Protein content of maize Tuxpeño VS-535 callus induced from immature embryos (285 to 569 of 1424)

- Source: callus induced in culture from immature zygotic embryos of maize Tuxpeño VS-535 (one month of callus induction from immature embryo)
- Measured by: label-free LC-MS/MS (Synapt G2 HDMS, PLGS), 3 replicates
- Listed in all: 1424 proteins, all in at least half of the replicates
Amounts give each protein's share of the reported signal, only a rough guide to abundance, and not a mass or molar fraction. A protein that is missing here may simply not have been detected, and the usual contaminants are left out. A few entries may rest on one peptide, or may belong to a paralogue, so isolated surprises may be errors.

Rank,Gene or accession,Protein id,Protein name,Share (%)
285,ZEAMMB73_Zm00001d035037,A0A1Q1AN58,Fructokinase-2,0.087
286,FRK2,A0A3L6EDF1,Fructokinase-2,0.087
287,B6THF2,B6THF2,Fructokinase-2,0.087
288,ZEAMMB73_Zm00001d040375,A0A1D6MQG5,Triosephosphate isomerase cytosolic,0.087
289,ZEAMMB73_Zm00001d012675,B6SKA0,Glutathione S-transferase 1,0.087
290,B4FCI9,B4FCI9,Peroxidase,0.086
291,ZEAMMB73_Zm00001d013644,A0A1D6GL75,5-methyltetrahydropteroyltriglutamate--homocysteine methyltransferase 1,0.086
292,ZEAMMB73_Zm00001d042022,A0A1D6N0K3,Peroxidase,0.086
293,PMGI_7,A0A3L6FFF6,2_3-bisphosphoglycerate-independent phosphoglycerate mutase,0.086
294,LOC541714,B8A1R8,5-methyltetrahydropteroyltriglutamate--homocysteine methyltransferase 1,0.086
295,atp1-a2,Q6R987,ATP synthase subunit alpha,0.086
296,atp1,Q1KKB1,ATP synthase subunit alpha,0.086
297,ATPA,P05494,"ATP synthase subunit alpha, mitochondrial",0.086
298,C4J722,C4J722,Hydroxyproline-rich glycoprotein family protein,0.086
299,B6U1A7,B6U1A7,Glutathione S-transferase GSTF2,0.085
300,ZEAMMB73_Zm00001d034771,A0A1D6LAW3,Elongation factor 2,0.085
301,Zm00014a_029637,A0A3L6G9N3,"4-hydroxy-7-methoxy-3-oxo-3,4-dihydro-2H-1,4-benzoxazin-2-yl glucosidebeta-D-glucosidase",0.085
302,ZEAMMB73_Zm00001d035038,A0A1D6LDS7,Fructokinase-like 1 chloroplastic,0.085
303,ZEAMMB73_Zm00001d017958,A0A1D6HJJ8,Glutamine synthetase,0.085
304,Sb03g046810_0,A0A3L6FC90,Peroxidase,0.084
305,GLU1,P49235,"4-hydroxy-7-methoxy-3-oxo-3,4-dihydro-2H-1,4-benzoxazin-2-yl glucoside beta-D-glucosidase 1, chloroplastic",0.084
306,ZEAMMB73_Zm00001d018965,A0A1D6HTN8,Xylanase inhibitor protein 1,0.084
307,MED37E_1,A0A317YG34,Putative mediator of RNA polymerase II transcription subunit 37e,0.084
308,ZEAMMB73_Zm00001d002051,A0A1D6DW08,D-3-phosphoglycerate dehydrogenase 3 chloroplastic,0.083
309,Q9M7E3,Q9M7E3,Elongation factor 1-alpha,0.083
310,MED37E_0,A0A3L6FMN3,Putative mediator of RNA polymerase II transcription subunit 37e,0.083
311,B6TP93,B6TP93,Fructokinase-2,0.082
312,B6TB39,B6TB39,Fructokinase-2,0.082
313,GST3,A0A3L6FEU8,Glutathione S-transferase 3,0.081
314,BIPE2,P24067,Luminal-binding protein 2,0.081
315,GST4_0,A0A3L6GD51,Glutathione S-transferase 4,0.081
316,ZEAMMB73_Zm00001d024839,C0P5U8,Glutathione S-transferase2,0.081
317,GST4,P46420,Glutathione S-transferase 4,0.081
318,RP-P0_1,A0A3L6E9M0,60S acidic ribosomal protein P0,0.081
319,LOC100277743,K7VXF0,Triacylglycerol lipase-like 1,0.081
320,UGPA_1,A0A3L6E585,UTP--glucose-1-phosphate uridylyltransferase,0.08
321,gst3b,Q9SM20,Glutathione transferase III(B),0.08
322,B6THG0,B6THG0,Peroxidase,0.08
323,ZEAMMB73_Zm00001d033746,A0A1D6L1Y9,Phosphoglucomutase1,0.08
324,P93805,P93805,"Phosphoglucomutase, cytoplasmic 2",0.08
325,C0PHV6,C0PHV6,"phosphoglucomutase (alpha-D-glucose-1,6-bisphosphate-dependent)",0.08
326,MED37C_1,A0A317Y6H2,Putative mediator of RNA polymerase II transcription subunit 37c,0.08
327,ZEAMMB73_Zm00001d003801,A0A1D6EBM4,Vicilin-like seed storage protein,0.08
328,LOC100276695,A0A1D6N932,Osmotin-like protein OSM34,0.079
329,Glb1-S,Q03866,Vicilin-like embryo storage protein,0.079
330,B6T8L6,B6T8L6,Fructokinase-2,0.079
331,LOC100191862,B4FAG0,dTDP-glucose dehydratase homolog csu219,0.079
332,GLN5,P38562,Glutamine synthetase root isozyme 4,0.079
333,UXS6_3,A0A317YJG1,UDP-glucuronic acid decarboxylase 6,0.079
334,ZEAMMB73_Zm00001d054043,B4FWJ8,Binding protein homolog2,0.079
335,BIPE3,O24581,Luminal-binding protein 3,0.079
336,Zm00014a_030392,A0A317YIW7,Enolase 2,0.079
337,Maz56,P93639,Actin,0.079
338,Zm00014a_014220,A0A3L6F107,Glutamine synthetase,0.078
339,Gln1-4,B9TSW5,Glutamine synthetase,0.078
340,Chib3H-h,A0A3L6F5Y5,Xylanase inhibitor protein 2,0.078
341,B4FV86,B4FV86,Actin-1,0.078
342,ZEAMMB73_Zm00001d009640,A0A1D6FKW0,Malate dehydrogenase,0.078
343,B7ZYU3,B7ZYU3,PfkB domain-containing protein,0.077
344,ACT7_8,A0A3L6FJU1,Actin-7,0.077
345,gs1-4,I7EGH6,Glutamine synthetase,0.077
346,LOC100272870,B4FR99,Acidic endochitinase,0.077
347,Maz63,P93638,Actin,0.077
348,LOC100281811,B6SZ83,Actin-7,0.077
349,ZEAMMB73_Zm00001d051157,K7UH13,Adenosine kinase 2,0.077
350,PGMC2_3,A0A317Y4Q7,Phosphoglucomutase_ cytoplasmic 2,0.076
351,ZEAMMB73_Zm00001d035201,B4FNM4,60S acidic ribosomal protein P0,0.075
352,PSAT1,A0A317YJB5,Phosphoserine aminotransferase,0.075
353,Maz83,P93636,Actin,0.075
354,LOC541990,B4FK84,Glutathione S-transferase 3,0.075
355,ATPA_0,A0A3L6FLE3,ATP synthase subunit alpha,0.075
356,SH-1,P04712,Sucrose synthase 1,0.075
357,B6TXR8,B6TXR8,Phosphoserine aminotransferase,0.075
358,Maz89,P93634,Actin,0.074
359,BIPE2_0,A0A3L6ELZ4,Luminal-binding protein 2,0.074
360,Zm00014a_011218,A0A3L6DB95,Sucrose synthase,0.074
361,ZEAMMB73_Zm00001d045042,A0A1D6NT59,Sucrose synthase,0.074
362,PRR3,A0A3L6FEH2,Pathogenesis-related protein,0.074
363,LOC100284817,B4FRI1,Phosphoserine aminotransferase,0.074
364,LOC542414,A0A1D6IX59,Beta-glucosidase_ chloroplastic,0.074
365,GS1-5,A0A3L6D8U6,Glutamine synthetase,0.074
366,ZEAMMB73_Zm00001d033480,A0A1D6KZ65,5-methyltetrahydropteroyltriglutamate--homocysteine methyltransferase,0.074
367,B6TPJ8,B6TPJ8,Fructokinase-2,0.074
368,B6SLL8,B6SLL8,Malate dehydrogenase,0.073
369,Zm00014a_013980,A0A3L6EV59,Malate dehydrogenase,0.073
370,B6TB29,B6TB29,Fructokinase-2,0.073
371,LOC542364,B4FWA9,ADH_zinc_N domain-containing protein,0.072
372,Q41767,Q41767,Adh2-N protein,0.072
373,LOC100282150,C0PHR4,Adenosylhomocysteinase,0.072
374,B6T440,B6T440,Adenosylhomocysteinase,0.072
375,SAHH,A0A3L6F3K9,Adenosylhomocysteinase,0.072
376,LOC542520,B4FR61,Glutamine synthetase,0.072
377,ZEAMMB73_Zm00001d028260,A0A1D6JTN4,Glutamine synthetase,0.072
378,ZEAMMB73_Zm00001d043382,A0A1D6NB04,Aspartate aminotransferase,0.071
379,ubq-1_1,A0A3L6FBC1,Polyubiquitin-A,0.071
380,B6TU44,B6TU44,Germin-like protein,0.071
381,ubq-1_0,A0A3L6EV15,Polyubiquitin-A,0.071
382,ZEAMMB73_Zm00001d053838,K7UBK6,Ubiquitin2,0.071
383,GAPCP2,A0A3L6F7T3,Glyceraldehyde-3-phosphate dehydrogenase GAPCP2_ chloroplastic,0.071
384,ZEAMMB73_Zm00001d004087,A0A1D6EDC9,Actin-7,0.07
385,B6SGT3,B6SGT3,Xylanase inhibitor protein 1,0.07
386,RP-P0,O24573,Large ribosomal subunit protein uL10,0.07
387,glbl,A0A0F6Q186,Globulin-1,0.069
388,RP-P0_0,A0A3L6EYT2,60S acidic ribosomal protein P0,0.069
389,Maz95,P93633,Actin,0.069
390,ZEAMMB73_Zm00001d014993,A0A1D6GYM2,Luminal-binding protein 2,0.068
391,glb-1,B2ZCV5,Globulin-1,0.068
392,PGMC2_1,A0A3L6EC17,Phosphoglucomutase_ cytoplasmic 2,0.068
393,PGMC2_2,A0A3L6E986,Phosphoglucomutase_ cytoplasmic 2,0.068
394,B6UGQ9,B6UGQ9,Germin-like protein,0.068
395,HSP70_4,A0A3L6DM86,Heat shock protein,0.068
396,Zm00014a_034581,A0A3L6FJB7,Germin-like protein,0.068
397,HSP70_5,A0A3L6FJM2,Heat shock cognate protein,0.068
398,ADK2_1,A0A3L6F082,Adenosine kinase 2,0.067
399,CYP74A2_0,A0A3L6DD69,Allene oxide synthase 2,0.067
400,MED37C_0,A0A3L6DLH0,Putative mediator of RNA polymerase II transcription subunit 37c,0.067
401,ZEAMMB73_Zm00001d036664,A0A1D6LQ82,Putative phosphoglucomutase cytoplasmic 1,0.067
402,B7ZX06,B7ZX06,60S acidic ribosomal protein P0,0.067
403,PR1_10,A0A317YDI2,Pathogenesis-related protein 1,0.067
404,ZEAMMB73_Zm00001d048021,C0P4G2,Allene oxide synthase1,0.067
405,ZEAMMB73_Zm00001d012518,A0A1D6G992,2_3-bisphosphoglycerate-independent phosphoglycerate mutase,0.067
406,ZEAMMB73_Zm00001d015327,A0A1D6H1B5,Ubiquitin1,0.067
407,B4FY90,B4FY90,"Triosephosphate isomerase, cytosolic",0.067
408,ZEAMMB73_Zm00001d014030,A0A1D6GPH0,Malate dehydrogenase,0.067
409,Q41752,Q41752,Clone MubG1 ubiquitin,0.066
410,B4FTD1,B4FTD1,Glutathione S-transferase III,0.066
411,LOC542578,B8A306,2_3-bisphosphoglycerate-independent phosphoglycerate mutase,0.066
412,P30792,P30792,"2,3-bisphosphoglycerate-independent phosphoglycerate mutase",0.066
413,ZEAMMB73_Zm00001d036666,A0A1D6LQ83,Putative phosphoglucomutase cytoplasmic 1,0.066
414,ZEAMMB73_Zm00001d030216,A0A1D6KAX1,Triosephosphate isomerase cytosolic,0.066
415,LOC100272900,B4FRJ1,Malate dehydrogenase,0.066
416,B6U1D7,B6U1D7,Sucrose synthase,0.066
417,MMDHI,A0A3L6FDC0,Malate dehydrogenase,0.066
418,C0PNE4,C0PNE4,Gln_synt_b-grasp domain-containing protein,0.065
419,B4FPR8,B4FPR8,Elongation factor 2,0.065
420,C4J602,C4J602,hydroperoxide dehydratase,0.065
421,C0PM42,C0PM42,Sucrose synthase,0.065
422,Q7XAT3,Q7XAT3,Glufosinate-resistant glutamine synthetase,0.064
423,UXS6_1,A0A3L6DA04,UDP-glucuronic acid decarboxylase 6,0.064
424,Zm00014a_032898,A0A317Y6B3,Glutamine synthetase,0.064
425,B6TGG2,B6TGG2,2_3-bisphosphoglycerate-independent phosphoglycerate mutase,0.064
426,LOC100193447,B4FF24,UDP-glucuronic acid decarboxylase 5,0.064
427,B6UIR3,B6UIR3,UDP-glucuronic acid decarboxylase 1,0.064
428,PMGI_4,A0A3L6DPC2,2_3-bisphosphoglycerate-independent phosphoglycerate mutase,0.064
429,LOC100274264,B4FZU8,Malate dehydrogenase,0.063
430,HSP70_11,A0A3L6DEU1,Heat shock cognate protein,0.061
431,ZEAMMB73_Zm00001d022085,C0P439,UDP-arabinopyranose mutase 3,0.061
432,UAM3_0,A0A3L6E373,UDP-arabinopyranose mutase 3,0.061
433,ZEAMMB73_Zm00001d034773,A0A1D6LB93,Elongation factor 2,0.06
434,B6T9G3,B6T9G3,Alpha-1_4-glucan-protein synthase 1,0.06
435,B6TGF1,B6TGF1,Malate dehydrogenase,0.06
436,At3g15020,A0A3L6DPN9,Malate dehydrogenase,0.06
437,D0EZP0,D0EZP0,Malate dehydrogenase,0.059
438,apx,Q41772,Cytosolic ascorbate peroxidase,0.059
439,B4FUE7,B4FUE7,S-adenosylmethionine synthase,0.059
440,B6UDS5,B6UDS5,Glutamine synthetase,0.059
441,ZEAMMB73_Zm00001d007234,A0A1D6F521,Ascorbate peroxidase2,0.059
442,APX2,A0A3L6FPP5,L-ascorbate peroxidase 2_ cytosolic,0.059
443,gst3a,Q9ZP62,Glutathione transferase III(A),0.059
444,UGPA_0,A0A3L6G418,UTP--glucose-1-phosphate uridylyltransferase,0.059
445,BIPE3_1,A0A3L6F420,Luminal-binding protein 3,0.059
446,LOC100282849,A0A1D6GRB4,Alanine aminotransferase5,0.058
447,B6TDD0,B6TDD0,Polygalacturonase inhibitor 1,0.058
448,G6PGH1_0,A0A3L6FIG8,6-phosphogluconate dehydrogenase_ decarboxylating,0.058
449,pdh1,O81237,6-phosphogluconate dehydrogenase_ decarboxylating,0.058
450,ZEAMMB73_Zm00001d006623,A0A1D6EZ64,Polygalacturonase inhibitor 1,0.058
451,LOC541699,A0A1D6N1Z8,6-phosphogluconate dehydrogenase_ decarboxylating,0.058
452,C0PGG0,C0PGG0,LRRNT_2 domain-containing protein,0.057
453,PAL1_0,A0A3L6F5U1,Phenylalanine ammonia-lyase,0.057
454,LOC100193260,B4G1P4,GTP-binding nuclear protein,0.056
455,ZEAMMB73_Zm00001d051161,A0A1D6Q5B0,Phenylalanine ammonia lyase3,0.056
456,UGD5_1,A0A3L6EK18,UDP-glucose 6-dehydrogenase 5,0.055
457,ZEAMMB73_Zm00001d045451,A0A1D6NVZ7,Transketolase 1,0.055
458,Q7SIC9,Q7SIC9,"Transketolase, chloroplastic",0.055
459,B4G177,B4G177,Transket_pyr domain-containing protein,0.054
460,UGD5_0,A0A317Y968,UDP-glucose 6-dehydrogenase,0.054
461,LOC100279549,B6T9P0,UDP-glucose 6-dehydrogenase,0.054
462,ACT1_5,A0A3L6DU51,Actin-1,0.054
463,LOC100282267,B4FPG2,Actin-1,0.054
464,LOC100279513,B7ZYI1,Transket_pyr domain-containing protein,0.054
465,LOC100282847,B7ZYX8,UDP-glucose 6-dehydrogenase,0.054
466,B6T5K6,B6T5K6,Actin-1,0.054
467,B6TBY8,B6TBY8,UDP-glucose 6-dehydrogenase,0.054
468,PAL1_1,A0A3L6EVE4,Phenylalanine ammonia-lyase,0.054
469,tolB_2,A0A3L6E552,Protein TolB,0.054
470,B6SL40,B6SL40,D-3-phosphoglycerate dehydrogenase,0.054
471,LOC100280735,C0PLN9,D-3-phosphoglycerate dehydrogenase,0.054
472,PGDH1_2,A0A3L6GEL4,D-3-phosphoglycerate dehydrogenase,0.054
473,FOR1_3,A0A3L6FS96,Polygalacturonase inhibitor 1,0.054
474,Q9SBF0,Q9SBF0,Globulin-1,0.053
475,O81252,O81252,Globulin-1,0.053
476,Q9SBF2,Q9SBF2,Globulin-1,0.053
477,Q9SBE7,Q9SBE7,Globulin-1,0.053
478,Q9SBF1,Q9SBF1,Globulin-1,0.053
479,O81251,O81251,Globulin-1,0.053
480,Os02g0146600_0,A0A3L6EUV2,Eukaryotic initiation factor 4A-3,0.053
481,LOC542327,A0A1D6QS46,Vacuolar proton pump3,0.053
482,VATA_2,A0A3L6EW28,V-type proton ATPase catalytic subunit A,0.053
483,B6UH55,B6UH55,Vacuolar ATP synthase catalytic subunit A,0.053
484,TKTC_1,A0A3L6DGL9,Transketolase_ chloroplastic,0.053
485,ALA2_3,A0A317YIT9,Alanine aminotransferase 2,0.053
486,B6U4D6,B6U4D6,Phenylalanine ammonia-lyase,0.053
487,LOC100193705,A0A1D6KCZ2,Alanine aminotransferase 2 mitochondrial,0.053
488,ZEAMMB73_Zm00001d003298,A0A1D6E8G3,Actin-7,0.052
489,Q9SBE6,Q9SBE6,Globulin-1,0.052
490,ZEAMMB73_Zm00001d053765,A0A1D6QS42,Vacuolar proton pump3,0.052
491,B7ZYP5,B7ZYP5,UDP-glucose 6-dehydrogenase,0.052
492,pdh2,O81238,6-phosphogluconate dehydrogenase_ decarboxylating,0.052
493,VATA_1,A0A3L6EKQ0,V-type proton ATPase catalytic subunit A,0.052
494,ZEAMMB73_Zm00001d016508,A0A1D6H8D7,Actin-7,0.052
495,C0PL33,C0PL33,6-phosphogluconate dehydrogenase_ decarboxylating,0.052
496,GLN6,P38559,Glutamine synthetase root isozyme 1,0.052
497,LOC541700,B4FSV6,6-phosphogluconate dehydrogenase_ decarboxylating,0.051
498,G6PGH1_1,A0A3L6E6B7,6-phosphogluconate dehydrogenase_ decarboxylating,0.051
499,ZEAMMB73_Zm00001d035925,A0A1D6LJP0,6-phosphogluconate dehydrogenase_ decarboxylating,0.051
500,ZEAMMB73_Zm00001d020342,A0A1D6I3L1,Elongation factor 2,0.051
501,ZEAMMB73_Zm00001d022277,A0A1D6IKV5,TolB protein-related,0.051
502,PGKH_1,A0A3L6DRU1,Phosphoglycerate kinase,0.051
503,ZEAMMB73_Zm00001d053834,Q41754,Polyubiquitin containing 7 ubiquitin monomers,0.051
504,ZEAMMB73_Zm00001d044054,A0A1D6NHH6,GTP-binding nuclear protein,0.051
505,LOC100382806,K7V044,GTP-binding nuclear protein,0.051
506,RAN2_3,A0A3L6DP88,GTP-binding nuclear protein,0.051
507,ACT7_5,A0A3L6ETF5,Actin-7,0.05
508,ZEAMMB73_Zm00001d016605,A0A1Q1A3L9,Actin-7,0.05
509,B6TBX3,B6TBX3,GTP-binding nuclear protein,0.05
510,Os01g0760600,A0A3L6FA48,Aspartate aminotransferase,0.05
511,ROMT-15_0,A0A3L6F5Y7,Tricin synthase 1,0.05
512,LOC100286091,B4G080,Caffeoyl-CoA O-methyltransferase 1,0.05
513,Zm00014a_008307,A0A3L6EMR0,Leucine aminopeptidase 2_ chloroplastic,0.05
514,B6TJT5,B6TJT5,14-3-3-like protein GF14-6,0.05
515,GRF1,P49106,14-3-3-like protein GF14-6,0.05
516,GRF1_4,A0A3L6FUT9,14-3-3-like protein GF14-6,0.05
517,B6TBZ8,B6TBZ8,Alanine aminotransferase 2,0.05
518,ZEAMMB73_Zm00001d038163,A0A1D6M427,Pyruvate orthophosphate dikinase1,0.05
519,ZEAMMB73_Zm00001d019635,A0A1D6HZE0,Actin-7,0.05
520,UBQ10,A0A3L6F918,Polyubiquitin 10,0.049
521,Q8W0V3,Q8W0V3,Lipoxygenase,0.049
522,ALA2_2,A0A3L6EGC6,Alanine aminotransferase 2,0.049
523,ZEAMMB73_Zm00001d018370,A0A1D6HN61,Leucine aminopeptidase 2 chloroplastic,0.049
524,PPDK1,E9NQE5,Pyruvate orthophosphate dikinase 1,0.049
525,LOC542401,C4JAE7,Glutamine synthetase,0.049
526,ZEAMMB73_Zm00001d014258,A0A1D6GRA6,Alanine aminotransferase5,0.049
527,Zm00014a_032358,A0A3L6EGN1,Eukaryotic initiation factor 4A-3,0.049
528,tif-4A3,O24449,Translational initiation factor eIF-4A,0.049
529,B6SZK4,B6SZK4,Polygalacturonase inhibitor 1,0.048
530,PPDK1_1,A0A3L6EDS2,Pyruvate_ phosphate dikinase 1_ chloroplastic,0.048
531,C4J316,C4J316,D-3-phosphoglycerate dehydrogenase,0.048
532,B7ZYP6,B7ZYP6,"pyruvate, phosphate dikinase",0.048
533,C5IHD5,C5IHD5,Pyruvate_ phosphate dikinase,0.048
534,C5IHC7,C5IHC7,Pyruvate_ phosphate dikinase,0.048
535,C5IHD3,C5IHD3,Pyruvate_ phosphate dikinase,0.048
536,P49087,P49087,V-type proton ATPase catalytic subunit A,0.048
537,CAT3,A0A3L6F1R3,Catalase,0.048
538,LOC100381602,C0HHC4,Nucleoside diphosphate kinase,0.048
539,C5IHF1,C5IHF1,Pyruvate_ phosphate dikinase,0.048
540,LOC103634525,A0A1D6JZU3,Pathogenesis-related protein 10,0.047
541,ZEAMMB73_Zm00001d054044,K7UGM3,Catalase,0.047
542,C5IHD9,C5IHD9,Pyruvate_ phosphate dikinase,0.047
543,alt,O82443,Alanine aminotransferase,0.047
544,C5IHD1,C5IHD1,Pyruvate_ phosphate dikinase,0.046
545,MubC5,Q41751,Polyubiquitin,0.046
546,C5IHC9,C5IHC9,Pyruvate_ phosphate dikinase,0.046
547,ppdk,B8YDC0,Pyruvate_ phosphate dikinase,0.046
548,C5IHE1,C5IHE1,Pyruvate_ phosphate dikinase,0.046
549,Q5EBY7,Q5EBY7,Heat shock protein 70,0.046
550,sh1,D2IQA1,Sucrose synthase,0.045
551,UXS6_2,A0A317YCI0,UDP-glucuronic acid decarboxylase 6,0.045
552,C7F8N7,C7F8N7,Actin,0.045
553,C5IHD6,C5IHD6,Pyruvate_ phosphate dikinase,0.044
554,B6TZ81,B6TZ81,Protein binding protein,0.044
555,ZEAMMB73_Zm00001d031839,A0A1D6KLI4,UDP-glucuronic acid decarboxylase 5,0.044
556,sll0103_8,A0A3L6GC78,Uncharacterized protein sll0103,0.043
557,ZEAMMB73_Zm00001d024886,C4J5Y0,Zinc finger (C3HC4-type RING finger) family protein,0.043
558,ZEAMMB73_Zm00001d014673,C0PHE3,Eucaryotic initiation factor4,0.043
559,NDKR,A0A3L6DZ08,Nucleoside diphosphate kinase,0.043
560,C0P948,C0P948,VWFA domain-containing protein,0.043
561,Q84QI1,Q84QI1,Actin,0.043
562,ANNAT7,A0A3L6E9N5,Annexin,0.043
563,C5IHC4,C5IHC4,Pyruvate_ phosphate dikinase,0.043
564,ZEAMMB73_Zm00001d021526,A0A1D6IBV3,Nucleoside diphosphate kinase,0.043
565,ZEAMMB73_Zm00001d039090,A0A1D6MDI4,GTP-binding nuclear protein,0.042
566,ZEAMMB73_Zm00001d039091,A0A1D6MDI8,GTP-binding nuclear protein,0.042
567,LOC100286306,B6UHI4,Vacuolar proton pump subunit B,0.042
568,RACK1A_0,A0A3L6E4Z8,Guanine nucleotide-binding protein subunit beta-like protein A,0.042
569,GRF2,Q01526,14-3-3-like protein GF14-12,0.042